Title: Tc00.1047053507657.20 Glutamamyl carboxypeptidase, putative in Trypanosoma cruzi

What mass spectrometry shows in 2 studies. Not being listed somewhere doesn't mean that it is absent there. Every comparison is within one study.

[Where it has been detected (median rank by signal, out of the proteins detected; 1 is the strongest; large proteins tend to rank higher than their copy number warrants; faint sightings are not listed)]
epimastigotes  rank 1200 of 7500 (1 study)
trypomastigotes  rank 1300 of 3400 (1 study)
cultured cells  rank 1200 of 1900 (1 study)

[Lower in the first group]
amastigote vs epimastigote stage [Trypanosoma cruzi CL Brener parasites]: 14-fold (n=8)